Zyg11b Protein zyg-11 homolog B, Mus musculus

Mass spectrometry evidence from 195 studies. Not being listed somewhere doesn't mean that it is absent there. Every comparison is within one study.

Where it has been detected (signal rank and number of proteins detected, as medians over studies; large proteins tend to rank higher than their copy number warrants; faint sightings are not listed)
- primary neurons  no. 290 of 9200 (1 study)
- fetal liver HSPCs  no. 370 of 3800 (1 study)
- MIN6 cells  no. 1400 of 8300 (1 study)
- quadriceps muscle  no. 1300 of 4700 (2 studies, 760 to 1900)
- cardiomyocytes  no. 860 of 1300 (1 study)
- embryo head  no. 2100 of 7400 (1 study)
- B16-F10 cells  no. 2200 of 7400 (1 study)
- spermatogonia  no. 2200 of 7300 (1 study)
- Hoxb8-derived macrophages  no. 1800 of 4300 (1 study)
- thalamus  no. 2600 of 8800 (1 study)
- cortex  no. 2400 of 6700 (1 study)
- mini-oocytes  no. 2400 of 6000 (1 study)
- retina  no. 2400 of 5800 (3 studies, 1900 to 4000)
- cortical neurons (Mus musculus with West Nile virus)  no. 2200 of 4800 (1 study)
- anterior presomitic mesoderm  no. 2800 of 7500 (1 study)
- mixed forebrain culture  no. 1900 of 3300 (1 study)
- intestinal epithelial cells  no. 2800 of 7300 (1 study)
- neocortex  no. 2400 of 5100 (1 study)
- somites  no. 2900 of 7500 (1 study)
- cerebral cortex  no. 2800 of 6700 (6 studies, 1700 to 4100)
- posterior presomitic mesoderm  no. 3000 of 7400 (1 study)
- activated CD4+ T cells  no. 2400 of 4600 (2 studies, 2200 to 2500)
- nucleus accumbens  no. 2600 of 5400 (1 study)
- cortical neurons  no. 2800 of 6000 (5 studies, 1900 to 3400)
- hippocampus  no. 2800 of 5800 (17 studies, middle half 2400 to 3300)
- midbrain  no. 2600 of 5100 (1 study)
- striatum  no. 3100 of 7200 (4 studies, 2600 to 4500)
- dorsal root ganglion  no. 3300 of 7900 (3 studies, 3000 to 4000)
- spinal cord stem cell cultures  no. 2600 of 4900 (1 study)
- cytotoxic T cells  no. 3100 of 6700 (4 studies, 1900 to 4000)
- hippocampal neurons  no. 3300 of 7300 (2 studies, 2400 to 4100)
- large intestine  no. 3300 of 7300 (1 study)
- forebrain excitatory neurons  no. 2700 of 4700 (1 study)
- corpus callosum  no. 2900 of 5100 (2 studies, 2800 to 2900)
- cortico-hippocampal neurons  no. 2500 of 3800 (1 study)
- spermatocytes  no. 3300 of 7000 (1 study)
- ML-1 cells  no. 3400 of 7000 (1 study)
- embryonic cerebral cortex  no. 3200 of 6200 (2 studies, 2800 to 3600)
- fibroblasts  no. 3300 of 6400 (2 studies, 1700 to 4900)
- subcutaneous adipose tissue  no. 3900 of 8700 (1 study)
- muscle stem cells  no. 3600 of 6900 (1 study)
- prefrontal cortex  no. 3200 of 5600 (4 studies, 2200 to 3900)
- embryo  no. 3300 of 5700 (1 study)
- hypothalamus  no. 3600 of 6700 (4 studies, 3400 to 5000)
- neuroblastoma tumor  no. 4000 of 8200 (2 studies, 3800 to 4100)
- adipose tissue  no. 3500 of 6500 (1 study)
- N9 microglia  no. 3500 of 6300 (1 study)
- forebrain  no. 3800 of 7600 (1 study)
- gonadal adipose tissue  no. 3600 of 6400 (1 study)
- brain  no. 3500 of 6000 (25 studies, middle half 2500 to 3700)
- kidney  no. 3600 of 6300 (4 studies, 1500 to 3900)
- brainstem  no. 3200 of 5000 (2 studies, 2200 to 4200)
- small intestine  no. 3500 of 6000 (2 studies, 3200 to 3900)
- spinal cord macrophages  no. 4200 of 8400 (1 study)
- visceral adipose tissue  no. 4300 of 8700 (1 study)
- cortical astrocytes  no. 3700 of 6500 (1 study)
- B cells  no. 3900 of 7000 (2 studies, 3300 to 4400)
- cerebellum  no. 3800 of 6600 (5 studies, 2200 to 4700)
- subcutaneous white adipose tissue  no. 3600 of 6100 (1 study)
- NSC-34 cells  no. 3700 of 6300 (1 study)
- liver  no. 4100 of 7600 (10 studies, middle half 3500 to 5400)
- blood progenitor cells  no. 4300 of 8300 (1 study)
- stomach  no. 4100 of 7400 (2 studies, 3300 to 4900)
- microglia  no. 4000 of 7000 (3 studies, 3800 to 4500)
- CD8+ T cells  no. 4000 of 6800 (6 studies, 740 to 4900)
- activated B cells  no. 4300 of 7800 (2 studies, 4200 to 4400)
- Hepa 1-6 cells  no. 4300 of 7800 (1 study)
- lung  no. 4100 of 7000 (5 studies, 1700 to 5400)
- glomeruli  no. 4900 of 9700 (1 study)
- gastruloids  no. 3700 of 5500 (1 study)
- BV-2 cells  no. 4200 of 7100 (2 studies, 3900 to 4600)
- preosteoclasts  no. 3700 of 5600 (1 study)
- embryonic fibroblasts  no. 4200 of 6900 (10 studies, middle half 3300 to 4500)
- embryonic stem cells  no. 4300 of 7200 (4 studies, 2200 to 4500)
- NIH-3T3 cells  no. 4200 of 6800 (2 studies, 3600 to 4700)
- CD4+ T cells  no. 4400 of 7500 (2 studies, 4000 to 4800)
- spleen  no. 4100 of 6600 (1 study)
- head  no. 3900 of 5800 (1 study)
- B16 cells  no. 3800 of 5600 (1 study)
- Th2 cells  no. 4400 of 7200 (2 studies, 4300 to 4400)
- lymph node T cells  no. 4300 of 7000 (1 study)
- pancreatic cancer cells  no. 4400 of 7100 (1 study)
- cultured microglia  no. 4400 of 7000 (1 study)
- brown adipose tissue  no. 4700 of 7900 (1 study)
- C2C12 cells  no. 4500 of 7200 (1 study)
- ileum  no. 4200 of 6100 (1 study)
- IMG microglial cells  no. 4700 of 7700 (2 studies, 4100 to 5400)
- Th17 cells  no. 4200 of 6000 (1 study)
- bone marrow-derived macrophages  no. 4300 of 6300 (3 studies, 3400 to 5400)
- podocytes  no. 4700 of 7400 (1 study)
- astrocytes  no. 4300 of 6100 (1 study)
- T cells  no. 4500 of 6800 (2 studies, 4200 to 4800)
- bone marrow  no. 5000 of 7600 (2 studies, 3700 to 6200)
- testis  no. 5300 of 8600 (3 studies, 4300 to 5800)
- round spermatids  no. 4800 of 7000 (1 study)
- colon epithelial cells  no. 5100 of 7700 (1 study)
- colon  no. 5700 of 9400 (2 studies, 5600 to 5800)
- pancreatic islets  no. 5800 of 8500 (2 studies, 5800 to 5900)
- kidney glomerulus  no. 6000 of 8800 (1 study)

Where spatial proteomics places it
- cytoplasm  liver

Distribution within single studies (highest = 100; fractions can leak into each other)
- brain 100, liver 47, kidney 45
- brain 100, liver 43, kidney 43
- heart 100, brain 93, small intestine 59, large intestine 58, down to kidney 27
- fractions of neural stem cells: cytosol 100, whole 64, nucleus 29

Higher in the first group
- Ant2 knockout vs wild type, in CD8 T cells from spleen of mice: quantified only in Ant2 knockout (n=5)
- 48 h vs 0 h, in mouse embryonic stem cell-derived gastruloids: 1.6× (n=3)
- 72 h vs 0 h, in mouse embryonic stem cell-derived gastruloids: 2.1× (n=3)
- 96 h vs 0 h, in mouse embryonic stem cell-derived gastruloids: 1.7× (n=3)
- 120 h vs 0 h, in mouse embryonic stem cell-derived gastruloids: 1.8× (n=3)
- day 4 neutrophils vs day 0 progenitors, control cells, in neutrophils differentiated from mouse Hoxb8 cells for 4 days vs mouse Hoxb8 cell-derived progenitors, before differentiation: 1.9× (n=3)
- tirapazamine-resistant subline (kept in 5 µM tirapazamine) vs parental line, in mouse MH22a hepatoma cells: 1.4× (n=3)
- chronic hypoxia added to high-fat diet and L-NAME vs high-fat diet and L-NAME alone, in right ventricle of adult mice: 1.6× (n=5)

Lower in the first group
- rapamycin vs no rapamycin, both with anti-IgM + anti-CD40 + IL-4, in primary B cells from mouse lymph nodes, activated in culture: 2.1× (n=3)
- CYLD-deficient vs wild-type, day 3 of reprogramming, in mouse embryonic fibroblasts and early iPSC colonies during reprogramming with Yamanaka factors: 2.3× (n=3)
- 6-AN/Cys@ZIF-8 (24 h) vs untreated, in mouse Hepa1-6 hepatoma cells: 1.6× (n=4)
- Borcs7 knockout vs vector control, in Hoxb8-derived mouse macrophages: 1.7× (n=8)
- osmotic stress (sucrose 450 mosm/L, 24 h) vs control medium, both mock transfected, in mouse embryonic fibroblast (MEF) cells: 2.1× (n=5)
- imiquimod with vehicle gel vs vehicle gel only, in back skin of adult mice: 1.8× (n=6)
- zygotene vs leptotene spermatocytes, in sorted male germ cells from mouse testis: 1.8× (n=3)

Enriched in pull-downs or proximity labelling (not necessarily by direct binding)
- astrocyte TurboID pull-down vs tdTomato control pull-down, both PBS-injected, in streptavidin pull-downs of biotinylated proteins from cortex of adult mice with astrocyte-specific AAV expression: 3.4× (n=3)
- astrocyte TurboID pull-down vs tdTomato control pull-down, both LPS-injected, in streptavidin pull-downs of biotinylated proteins from cortex of adult mice with astrocyte-specific AAV expression: 3.6× (n=3)
- astrocyte TurboID endfoot pull-down vs tdTomato control pull-down, both LPS-injected, in streptavidin pull-downs of biotinylated proteins from isolated cortical blood vessels of adult mice with astrocyte-specific AAV expression: quantified only in TurboID LPS (n=3)
- Advillin-Cre TurboID vs Cre-negative control, both given biotin water, in streptavidin pull-downs from L3-L5 dorsal root ganglia of adult mice fed biotin water: quantified only in TurboID neurons (n=8)

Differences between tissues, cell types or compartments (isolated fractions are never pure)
- isolated brain endothelial cells vs full brain tissue, in Mus musculus: 4.8× lower (n=4)
- kidney vs brain, in Mus musculus: 2.3× lower (n=2)
- kidney vs brain, in Mus musculus: 2.4× lower (n=2)
- liver vs brain, in Mus musculus: 2.1× lower (n=2)
- liver vs brain, in Mus musculus: 2.3× lower (n=2)
- nucleus vs whole cell input, in mouse neural stem cells: 2.2× lower (n=4)
- nucleus vs cytosol, in mouse neural stem cells: 3.5× lower (n=4)